Leaf proteome of rice (Oryza sativa) hd1-1 mutant versus wild type under long days

HEADING DATE 1 (Hd1) is a CONSTANS-like zinc-finger transcription factor that represses flowering in rice under long days. Leaves of the hd1-1 null mutant, which carries a Tos17 retrotransposon insertion, were compared with wild-type Nipponbare. Plants had been grown for 30 days under 16 h light, and leaves were collected at dawn.

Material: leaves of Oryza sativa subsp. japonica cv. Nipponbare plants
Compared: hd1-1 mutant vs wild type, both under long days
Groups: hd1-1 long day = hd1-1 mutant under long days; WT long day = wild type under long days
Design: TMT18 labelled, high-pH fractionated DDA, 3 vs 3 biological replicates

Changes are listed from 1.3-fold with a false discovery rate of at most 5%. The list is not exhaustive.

Of 6177 proteins tested, 3 were higher and 2 lower in “hd1-1 long day” than in “WT long day”.

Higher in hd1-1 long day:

| gene | name | fold | replicates agreeing |
| --- | --- | --- | --- |
| Os07g0241500 | Os07g0241500 protein | 3-fold | 3/3 |
| Os06g0129000 | Os06g0129000 protein | 2.1-fold | 3/3 |
| Os02g0756800 | Os02g0756800 protein | 1.8-fold | 3/3 |

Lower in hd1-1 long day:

| gene | name | fold | replicates agreeing |
| --- | --- | --- | --- |
| Os09g0537700 | Os09g0537700 protein | 2.7-fold | 3/3 |
| Os04g0648500 | Os04g0648500 protein | 2.1-fold | 3/3 |

A handful of proteins pass the test, and all of them are uncharacterized. The strongest, Os07g0241500, is higher in hd1-1 under both long and short days. The mutant is a single insertion allele derived through tissue culture, so some differences could come from its genetic background.